Title: Whole-cell proteome of human MCF7 breast cancer cells after a 60-minute DMSO vehicle treatment [1-363 of 7635]

MCF7 is an estrogen receptor-positive luminal breast cancer cell line, grown here in standard medium with estradiol. These parental cells served as the vehicle control in an experiment testing a PAK1 kinase inhibitor: they were exposed to DMSO for one hour before lysis, and total protein was digested and measured by data-independent acquisition mass spectrometry.

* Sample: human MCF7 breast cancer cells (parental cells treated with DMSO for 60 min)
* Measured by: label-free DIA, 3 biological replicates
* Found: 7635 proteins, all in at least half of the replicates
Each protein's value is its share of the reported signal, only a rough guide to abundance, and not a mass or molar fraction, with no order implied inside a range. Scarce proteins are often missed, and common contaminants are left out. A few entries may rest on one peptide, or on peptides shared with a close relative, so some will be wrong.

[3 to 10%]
* KRT8, Keratin, type II cytoskeletal 8 [P05787]

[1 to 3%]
* GAPDH, Glyceraldehyde-3-phosphate dehydrogenase [P04406]
* KRT18, Keratin, type I cytoskeletal 18 [P05783]
* KRT19, Keratin, type I cytoskeletal 19 [P08727]
* PPIA, Peptidyl-prolyl cis-trans isomerase A [P62937]

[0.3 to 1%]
* AHCY, Adenosylhomocysteinase [P23526]
* ALDOA, Fructose-bisphosphate aldolase A [P04075]
* CFL1, Cofilin-1 [P23528]
* EEF1G, Elongation factor 1-gamma [P26641]
* EEF2, Elongation factor 2 [P13639]
* ENO1, Alpha-enolase [P06733]
* FASN, Fatty acid synthase [P49327]
* GSTM3, Glutathione S-transferase Mu 3 [P21266]
* H1-5, Histone H1.5 [P16401]
* HNRNPA2B1, Heterogeneous nuclear ribonucleoproteins A2/B1 [P22626]
* HNRNPK, Heterogeneous nuclear ribonucleoprotein K [P61978]
* HSP90AA1, Heat shock protein HSP 90-alpha [P07900]
* HSP90AB1, Heat shock protein HSP 90-beta [P08238]
* HSPA8, Heat shock cognate 71 kDa protein [P11142]
* HSPB1, Heat shock protein beta-1 [P04792]
* HSPD1, 60 kDa heat shock protein, mitochondrial [P10809]
* LDHA, L-lactate dehydrogenase A chain [P00338]
* PFN1, Profilin-1 [P07737]
* PGK1, Phosphoglycerate kinase 1 [P00558]
* PKM, Pyruvate kinase PKM [P14618]
* PRDX1, Peroxiredoxin-1 [Q06830]
* PRDX6, Peroxiredoxin-6 [P30041]
* RAN, GTP-binding nuclear protein Ran [P62826]
* RPL6, Large ribosomal subunit protein eL6 [Q02878]
* RPS14, Small ribosomal subunit protein uS11 [P62263]
* RPS18, Small ribosomal subunit protein uS13 [P62269]
* RPS3, Small ribosomal subunit protein uS3 [P23396]
* SLC3A2, Amino acid transporter heavy chain SLC3A2 [P08195]
* TPI1, Triosephosphate isomerase [P60174]
* TUBB, Tubulin beta chain [P07437]

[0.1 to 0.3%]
* ACLY, ATP-citrate synthase [P53396]
* ACTB, Actin, cytoplasmic 1 [P60709]
* ACTG1, Actin, cytoplasmic 2 [P63261]
* AHSA1, Activator of 90 kDa heat shock protein ATPase homolog 1 [O95433]
* ANXA5, Annexin A5 [P08758]
* ANXA6, Annexin A6 [P08133]
* APRT, Adenine phosphoribosyltransferase [P07741]
* ARHGDIA, Rho GDP-dissociation inhibitor 1 [P52565]
* ASS1, Argininosuccinate synthase [P00966]
* ATP5F1A, ATP synthase F(1) complex subunit alpha, mitochondrial [P25705]
* ATP5F1B, ATP synthase F(1) complex subunit beta, mitochondrial [P06576]
* BLVRB, Flavin reductase (NADPH) [P30043]
* CALR, Calreticulin [P27797]
* CANX, Calnexin [P27824]
* CCT2, T-complex protein 1 subunit beta [P78371]
* CCT3, T-complex protein 1 subunit gamma [P49368]
* CCT4, T-complex protein 1 subunit delta [P50991]
* CCT7, T-complex protein 1 subunit eta [Q99832]
* CCT8, T-complex protein 1 subunit theta [P50990]
* CLIC1, Chloride intracellular channel protein 1 [O00299]
* CLTC, Clathrin heavy chain 1 [Q00610]
* CORO1B, Coronin-1B [Q9BR76]
* CS, Citrate synthase, mitochondrial [O75390]
* CSE1L, Exportin-2 [P55060]
* CTSD, Cathepsin D [P07339]
* DDX5, Probable ATP-dependent RNA helicase DDX5 [P17844]
* DHX9, ATP-dependent RNA helicase A [Q08211]
* EEF1B2, Elongation factor 1-beta [P24534]
* EEF1D, Elongation factor 1-delta [P29692]
* EIF4A1, Eukaryotic initiation factor 4A-I [P60842]
* ESD, S-formylglutathione hydrolase [P10768]
* G6PD, Glucose-6-phosphate 1-dehydrogenase [P11413]
* GPI, Glucose-6-phosphate isomerase [P06744]
* H4C1, Histone H4 [P62805]
* HMGB1, High mobility group protein B1 [P09429]
* HNRNPA3, Heterogeneous nuclear ribonucleoprotein A3 [P51991]
* HNRNPAB, Heterogeneous nuclear ribonucleoprotein A/B [Q99729]
* HNRNPC, Heterogeneous nuclear ribonucleoproteins C1/C2 [P07910]
* HNRNPM, Heterogeneous nuclear ribonucleoprotein M [P52272]
* HNRNPU, Heterogeneous nuclear ribonucleoprotein U [Q00839]
* HSP90B1, Endoplasmin [P14625]
* HSPA1A/HSPA1B, Heat shock 70 kDa protein 1A [P0DMV8]
* HSPA5, Endoplasmic reticulum chaperone BiP [P11021]
* HSPA9, Stress-70 protein, mitochondrial [P38646]
* HSPE1, 10 kDa heat shock protein, mitochondrial [P61604]
* LMNA, Prelamin-A/C [P02545]
* LRRC59, Leucine-rich repeat-containing protein 59 [Q96AG4]
* MDH1, Malate dehydrogenase, cytoplasmic [P40925]
* MDH2, Malate dehydrogenase, mitochondrial [P40926]
* MIF, Macrophage migration inhibitory factor [P14174]
* MTHFD1, C-1-tetrahydrofolate synthase, cytoplasmic [P11586]
* NACA, Nascent polypeptide-associated complex subunit alpha, muscle-specific form [E9PAV3]
* NCL, Nucleolin [P19338]
* NME1, Nucleoside diphosphate kinase A [P15531]
* NPM1, Nucleophosmin [P06748]
* P4HB, Protein disulfide-isomerase [P07237]
* PA2G4, Proliferation-associated protein 2G4 [Q9UQ80]
* PARK7, Parkinson disease protein 7 [Q99497]
* PCBP1, Poly(rC)-binding protein 1 [Q15365]
* PDIA3, Protein disulfide-isomerase A3 [P30101]
* PDIA6, Protein disulfide-isomerase A6 [Q15084]
* PEBP1, Phosphatidylethanolamine-binding protein 1 [P30086]
* PGAM1, Phosphoglycerate mutase 1 [P18669]
* PGD, 6-phosphogluconate dehydrogenase, decarboxylating [P52209]
* PHB1, Prohibitin 1 [P35232]
* PHB2, Prohibitin-2 [Q99623]
* PHGDH, D-3-phosphoglycerate dehydrogenase [O43175]
* PPA1, Inorganic pyrophosphatase [Q15181]
* PPIB, Peptidyl-prolyl cis-trans isomerase B [P23284]
* PRDX2, Peroxiredoxin-2 [P32119]
* PSMA1, Proteasome subunit alpha type-1 [P25786]
* PTGES3, Prostaglandin E synthase 3 [Q15185]
* RAB7A, Ras-related protein Rab-7a [P51149]
* RACK1, Small ribosomal subunit protein RACK1 [P63244]
* RPL10, Large ribosomal subunit protein uL16 [P27635]
* RPL10A, Large ribosomal subunit protein uL1 [P62906]
* RPL11, Large ribosomal subunit protein uL5 [P62913]
* RPL12, Large ribosomal subunit protein uL11 [P30050]
* RPL13, Large ribosomal subunit protein eL13 [P26373]
* RPL14, Large ribosomal subunit protein eL14 [P50914]
* RPL15, Large ribosomal subunit protein eL15 [P61313]
* RPL17, Large ribosomal subunit protein uL22 [P18621]
* RPL18, Large ribosomal subunit protein eL18 [Q07020]
* RPL18A, Large ribosomal subunit protein eL20 [Q02543]
* RPL23, Large ribosomal subunit protein uL14 [P62829]
* RPL24, Large ribosomal subunit protein eL24 [P83731]
* RPL27, Large ribosomal subunit protein eL27 [P61353]
* RPL27A, Large ribosomal subunit protein uL15 [P46776]
* RPL3, Large ribosomal subunit protein uL3 [P39023]
* RPL30, Large ribosomal subunit protein eL30 [P62888]
* RPL31, Large ribosomal subunit protein eL31 [P62899]
* RPL34, Large ribosomal subunit protein eL34 [P49207]
* RPL4, Large ribosomal subunit protein uL4 [P36578]
* RPL7, Large ribosomal subunit protein uL30 [P18124]
* RPL7A, Large ribosomal subunit protein eL8 [P62424]
* RPL8, Large ribosomal subunit protein uL2 [P62917]
* RPL9, Large ribosomal subunit protein uL6 [P32969]
* RPLP0, Large ribosomal subunit protein uL10 [P05388]
* RPN1, Dolichyl-diphosphooligosaccharide--protein glycosyltransferase subunit 1 [P04843]
* RPS10, Small ribosomal subunit protein eS10 [P46783]
* RPS11, Small ribosomal subunit protein uS17 [P62280]
* RPS13, Small ribosomal subunit protein uS15 [P62277]
* RPS15A, Small ribosomal subunit protein uS8 [P62244]
* RPS16, Small ribosomal subunit protein uS9 [P62249]
* RPS19, Small ribosomal subunit protein eS19 [P39019]
* RPS2, Small ribosomal subunit protein uS5 [P15880]
* RPS20, Small ribosomal subunit protein uS10 [P60866]
* RPS23, Small ribosomal subunit protein uS12 [P62266]
* RPS25, Small ribosomal subunit protein eS25 [P62851]
* RPS3A, Small ribosomal subunit protein eS1 [P61247]
* RPS4X, Small ribosomal subunit protein eS4, X isoform [P62701]
* RPS6, Small ribosomal subunit protein eS6 [P62753]
* RPS7, Small ribosomal subunit protein eS7 [P62081]
* RPS8, Small ribosomal subunit protein eS8 [P62241]
* RPS9, Small ribosomal subunit protein uS4 [P46781]
* RUVBL2, RuvB-like 2 [Q9Y230]
* SHMT2, Serine hydroxymethyltransferase, mitochondrial [P34897]
* SLC25A3, Solute carrier family 25 member 3 [Q00325]
* SLC25A5, ADP/ATP translocase 2 [P05141]
* SLC7A5, Large neutral amino acids transporter small subunit 1 [Q01650]
* SNRPD2, Small nuclear ribonucleoprotein Sm D2 [P62316]
* SRSF1, Serine/arginine-rich splicing factor 1 [Q07955]
* SRSF7, Serine/arginine-rich splicing factor 7 [Q16629]
* STIP1, Stress-induced-phosphoprotein 1 [P31948]
* SUB1, Activated RNA polymerase II transcriptional coactivator p15 [P53999]
* TALDO1, Transaldolase [P37837]
* TKT, Transketolase [P29401]
* TUBB4B, Tubulin beta-4B chain [P68371]
* TUFM, Elongation factor Tu, mitochondrial [P49411]
* TXN, Thioredoxin [P10599]
* UBA1, Ubiquitin-like modifier-activating enzyme 1 [P22314]
* VCP, Transitional endoplasmic reticulum ATPase [P55072]
* VDAC1, Non-selective voltage-gated ion channel VDAC1 [P21796]
* VDAC2, Non-selective voltage-gated ion channel VDAC2 [P45880]
* XRCC5, X-ray repair cross-complementing protein 5 [P13010]
* XRCC6, X-ray repair cross-complementing protein 6 [P12956]
* YWHAE, 14-3-3 protein epsilon [P62258]
* YWHAZ, 14-3-3 protein zeta/delta [P63104]

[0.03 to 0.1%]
* ACTBL2, Beta-actin-like protein 2 [Q562R1]
* ACTR3, Actin-related protein 3 [P61158]
* ALDOC, Fructose-bisphosphate aldolase C [P09972]
* ANXA2, Annexin A2 [P07355]
* APEX1, DNA repair nuclease/redox regulator APEX1 [P27695]
* ARF4, ADP-ribosylation factor 4 [P18085]
* ARMT1, Damage-control phosphatase ARMT1 [Q9H993]
* ARPC4, Actin-related protein 2/3 complex subunit 4 [P59998]
* ASNS, Asparagine synthetase [glutamine-hydrolyzing] [P08243]
* ATIC, Bifunctional purine biosynthesis protein ATIC [P31939]
* ATP5F1C, ATP synthase F(1) complex subunit gamma, mitochondrial [P36542]
* BLVRA, Biliverdin reductase A [P53004]
* C1QBP, Complement component 1 Q subcomponent-binding protein, mitochondrial [Q07021]
* CACYBP, Calcyclin-binding protein [Q9HB71]
* CAD, Multifunctional protein CAD [P27708]
* CAPZA1, F-actin-capping protein subunit alpha-1 [P52907]
* CCT5, T-complex protein 1 subunit epsilon [P48643]
* CCT6A, T-complex protein 1 subunit zeta [P40227]
* CDC42, Cell division control protein 42 homolog [P60953]
* CKMT1A, Creatine kinase U-type, mitochondrial [P12532]
* CNDP2, Cytosolic non-specific dipeptidase [Q96KP4]
* COPA, Coatomer subunit alpha [P53621]
* COX4I1, Cytochrome c oxidase subunit 4 isoform 1, mitochondrial [P13073]
* COX6C, Cytochrome c oxidase subunit 6C [P09669]
* CPNE3, Copine-3 [O75131]
* CRABP2, Cellular retinoic acid-binding protein 2 [P29373]
* CSDE1, Cold shock domain-containing protein E1 [O75534]
* CTTN, Src substrate cortactin [Q14247]
* CYCS, Cytochrome c [P99999]
* DARS1, Aspartate--tRNA ligase, cytoplasmic [P14868]
* DDOST, Dolichyl-diphosphooligosaccharide--protein glycosyltransferase 48 kDa subunit [P39656]
* DDX1, ATP-dependent RNA helicase DDX1 [Q92499]
* DDX21, Nucleolar RNA helicase 2 [Q9NR30]
* DDX3X, ATP-dependent RNA helicase DDX3X [O00571]
* DDX42, ATP-dependent RNA helicase DDX42 [Q86XP3]
* DHCR7, 7-dehydrocholesterol reductase [Q9UBM7]
* DLD, Dihydrolipoyl dehydrogenase, mitochondrial [P09622]
* DLST, Dihydrolipoyllysine-residue succinyltransferase component of 2-oxoglutarate dehydrogenase complex, mitochondrial [P36957]
* DSTN, Destrin [P60981]
* EIF2S1, Eukaryotic translation initiation factor 2 subunit 1 [P05198]
* EIF3B, Eukaryotic translation initiation factor 3 subunit B [P55884]
* EIF3E, Eukaryotic translation initiation factor 3 subunit E [P60228]
* EIF3G, Eukaryotic translation initiation factor 3 subunit G [O75821]
* EIF4A3, Eukaryotic initiation factor 4A-III [P38919]
* EIF4B, Eukaryotic translation initiation factor 4B [P23588]
* EIF5A, Eukaryotic translation initiation factor 5A-1 [P63241]
* ELAVL1, ELAV-like protein 1 [Q15717]
* ERP29, Endoplasmic reticulum resident protein 29 [P30040]
* ETF1, Eukaryotic peptide chain release factor subunit 1 [P62495]
* ETFB, Electron transfer flavoprotein subunit beta [P38117]
* FABP5, Fatty acid-binding protein 5 [Q01469]
* FARSB, Phenylalanine--tRNA ligase beta subunit [Q9NSD9]
* FAU, Ubiquitin-like FUBI-ribosomal protein eS30 fusion protein [P62861]
* FKBP4, Peptidyl-prolyl cis-trans isomerase FKBP4 [Q02790]
* FLNA, Filamin-A [P21333]
* GANAB, Neutral alpha-glucosidase AB [Q14697]
* GART, Trifunctional purine biosynthetic protein adenosine-3 [P22102]
* GDI2, Rab GDP dissociation inhibitor beta [P50395]
* GMPS, GMP synthase [glutamine-hydrolyzing] [P49915]
* GOT1, Aspartate aminotransferase, cytoplasmic [P17174]
* GOT2, Aspartate aminotransferase, mitochondrial [P00505]
* GSTO1, Glutathione S-transferase omega-1 [P78417]
* H1-0, Histone H1.0 [P07305]
* H1-10, Histone H1.10 [Q92522]
* H1-2, Histone H1.2 [P16403]
* H1-4, Histone H1.4 [P10412]
* HADH, Hydroxyacyl-coenzyme A dehydrogenase, mitochondrial [Q16836]
* HADHB, Trifunctional enzyme subunit beta, mitochondrial [P55084]
* HK1, Hexokinase-1 [P19367]
* HMGB2, High mobility group protein B2 [P26583]
* HNRNPF, Heterogeneous nuclear ribonucleoprotein F [P52597]
* HNRNPH1, Heterogeneous nuclear ribonucleoprotein H [P31943]
* HNRNPUL2, Heterogeneous nuclear ribonucleoprotein U-like protein 2 [Q1KMD3]
* HSD17B10, 3-hydroxyacyl-CoA dehydrogenase type-2 [Q99714]
* HSPA1L, Heat shock 70 kDa protein 1-like [P34931]
* HSPA4, Heat shock 70 kDa protein 4 [P34932]
* HSPH1, Heat shock protein 105 kDa [Q92598]
* HYOU1, Hypoxia up-regulated protein 1 [Q9Y4L1]
* IDH1, Isocitrate dehydrogenase [NADP] cytoplasmic [O75874]
* IDH2, Isocitrate dehydrogenase [NADP], mitochondrial [P48735]
* ILF2, Interleukin enhancer-binding factor 2 [Q12905]
* IMPDH2, Inosine-5'-monophosphate dehydrogenase 2 [P12268]
* ISG15, Ubiquitin-like protein ISG15 [P05161]
* ISOC1, Isochorismatase domain-containing protein 1 [Q96CN7]
* KARS1, Lysine--tRNA ligase [Q15046]
* KPNA2, Importin subunit alpha-1 [P52292]
* KPNB1, Importin subunit beta-1 [Q14974]
* LAMP2, Lysosome-associated membrane glycoprotein 2 [P13473]
* LDHB, L-lactate dehydrogenase B chain [P07195]
* LMAN2, Vesicular integral-membrane protein VIP36 [Q12907]
* LMNB1, Lamin-B1 [P20700]
* LRPPRC, Leucine-rich PPR motif-containing protein, mitochondrial [P42704]
* MAT2A, S-adenosylmethionine synthase isoform type-2 [P31153]
* MCM3, DNA replication licensing factor MCM3 [P25205]
* MT-CO2, Cytochrome c oxidase subunit 2 [P00403]
* MYH9, Myosin-9 [P35579]
* NAP1L1, Nucleosome assembly protein 1-like 1 [P55209]
* NARS1, Asparagine--tRNA ligase, cytoplasmic [O43776]
* NHERF1, Na(+)/H(+) exchange regulatory cofactor NHE-RF1 [O14745]
* NME2, Nucleoside diphosphate kinase B [P22392]
* NONO, Non-POU domain-containing octamer-binding protein [Q15233]
* NPEPPS, Puromycin-sensitive aminopeptidase [P55786]
* OAT, Ornithine aminotransferase, mitochondrial [P04181]
* OLA1, Obg-like ATPase 1 [Q9NTK5]
* PAICS, Bifunctional phosphoribosylaminoimidazole carboxylase/phosphoribosylaminoimidazole succinocarboxamide synthetase [P22234]
* PCBP2, Poly(rC)-binding protein 2 [Q15366]
* PCNA, Proliferating cell nuclear antigen [P12004]
* PDIA4, Protein disulfide-isomerase A4 [P13667]
* PFKP, ATP-dependent 6-phosphofructokinase, platelet type [Q01813]
* PFN2, Profilin-2 [P35080]
* PPP1CA, Serine/threonine-protein phosphatase PP1-alpha catalytic subunit [P62136]
* PRDX3, Thioredoxin-dependent peroxide reductase, mitochondrial [P30048]
* PRDX5, Peroxiredoxin-5, mitochondrial [P30044]
* PRKDC, DNA-dependent protein kinase catalytic subunit [P78527]
* PRMT1, Protein arginine N-methyltransferase 1 [Q99873]
* PSMA3, Proteasome subunit alpha type-3 [P25788]
* PSMA4, Proteasome subunit alpha type-4 [P25789]
* PSMA5, Proteasome subunit alpha type-5 [P28066]
* PSMA6, Proteasome subunit alpha type-6 [P60900]
* PSMA7, Proteasome subunit alpha type-7 [O14818]
* PSMB1, Proteasome subunit beta type-1 [P20618]
* PSMB2, Proteasome subunit beta type-2 [P49721]
* PSMB6, Proteasome subunit beta type-6 [P28072]
* PSMD6, 26S proteasome non-ATPase regulatory subunit 6 [Q15008]
* PSME1, Proteasome activator complex subunit 1 [Q06323]
* PTBP1, Polypyrimidine tract-binding protein 1 [P26599]
* PTMA, Prothymosin alpha [P06454]
* PTPA, Serine/threonine-protein phosphatase 2A activator [Q15257]
* RAB1B, Ras-related protein Rab-1B [Q9H0U4]
* RAB5C, Ras-related protein Rab-5C [P51148]
* RANBP1, Ran-specific GTPase-activating protein [P43487]
* RARS1, Arginine--tRNA ligase, cytoplasmic [P54136]
* RCC1, Regulator of chromosome condensation [P18754]
* RCC2, Protein RCC2 [Q9P258]
* RNH1, Ribonuclease inhibitor [P13489]
* RPL13A, Large ribosomal subunit protein uL13 [P40429]
* RPL21, Large ribosomal subunit protein eL21 [P46778]
* RPL22, Large ribosomal subunit protein eL22 [P35268]
* RPL23A, Large ribosomal subunit protein uL23 [P62750]
* RPL28, Large ribosomal subunit protein eL28 [P46779]
* RPL29, Large ribosomal subunit protein eL29 [P47914]
* RPL32, Large ribosomal subunit protein eL32 [P62910]
* RPL35, Large ribosomal subunit protein uL29 [P42766]
* RPL35A, Large ribosomal subunit protein eL33 [P18077]
* RPL38, Large ribosomal subunit protein eL38 [P63173]
* RPL5, Large ribosomal subunit protein uL18 [P46777]
* RPS12, Small ribosomal subunit protein eS12 [P25398]
* RPS17, Small ribosomal subunit protein eS17 [P08708]
* RPS21, Small ribosomal subunit protein eS21 [P63220]
* RPS24, Small ribosomal subunit protein eS24 [P62847]
* RPS28, Small ribosomal subunit protein eS28 [P62857]
* RPS5, Small ribosomal subunit protein uS7 [P46782]
* RUVBL1, RuvB-like 1 [Q9Y265]
* S100A11, Protein S100-A11 [P31949]
* SARS1, Serine--tRNA ligase, cytoplasmic [P49591]
* SERBP1, SERPINE1 mRNA-binding protein 1 [Q8NC51]
* SERPINH1, Serpin H1 [P50454]
* SET, Protein SET [Q01105]
* SFPQ, Splicing factor, proline- and glutamine-rich [P23246]
* SFXN1, Sideroflexin-1 [Q9H9B4]
* SLC1A5, Neutral amino acid transporter B(0) [Q15758]
* SLC25A1, Tricarboxylate transport protein, mitochondrial [P53007]
* SLC25A24, Mitochondrial adenyl nucleotide antiporter SLC25A24 [Q6NUK1]
* SND1, Staphylococcal nuclease domain-containing protein 1 [Q7KZF4]
* SNRNP70, U1 small nuclear ribonucleoprotein 70 kDa [P08621]
* SNRPD3, Small nuclear ribonucleoprotein Sm D3 [P62318]
* SORD, Sorbitol dehydrogenase [Q00796]
* SRM, Spermidine synthase [P19623]
* SRSF3, Serine/arginine-rich splicing factor 3 [P84103]
* STARD10, START domain-containing protein 10 [Q9Y365]
* STAT1, Signal transducer and activator of transcription 1-alpha/beta [P42224]
* SYNCRIP, Heterogeneous nuclear ribonucleoprotein Q [O60506]
* TAGLN2, Transgelin-2 [P37802]
* TARS1, Threonine--tRNA ligase 1, cytoplasmic [P26639]
* TCP1, T-complex protein 1 subunit alpha [P17987]
* TFRC, Transferrin receptor protein 1 [P02786]
* TMPO, Lamina-associated polypeptide 2, isoform alpha [P42166]
* TRAP1, Heat shock protein 75 kDa, mitochondrial [Q12931]
* TRIM28, Transcription intermediary factor 1-beta [Q13263]
* TTN, Titin [Q8WZ42]
* TXNDC17, Thioredoxin domain-containing protein 17 [Q9BRA2]
* U2AF2, Splicing factor U2AF 65 kDa subunit [P26368]
* U2SURP, U2 snRNP-associated SURP motif-containing protein [O15042]
* UBE2K, Ubiquitin-conjugating enzyme E2 K [P61086]
* UBE2V1, Ubiquitin-conjugating enzyme E2 variant 1 [Q13404]
* UFL1, E3 UFM1-protein ligase 1 [O94874]
* USP5, Ubiquitin carboxyl-terminal hydrolase 5 [P45974]
* YBX1, Y-box-binding protein 1 [P67809]
* YWHAB, 14-3-3 protein beta/alpha [P31946]
* YWHAQ, 14-3-3 protein theta [P27348]

The simple epithelial keratins 8, 18 and 19 lead the list, as expected for a luminal carcinoma line, followed by glycolytic enzymes, chaperones, profilin, cofilin and ribosomal proteins. Argininosuccinate synthase and glutathione S-transferase Mu 3 also rank among the more abundant proteins in these cells.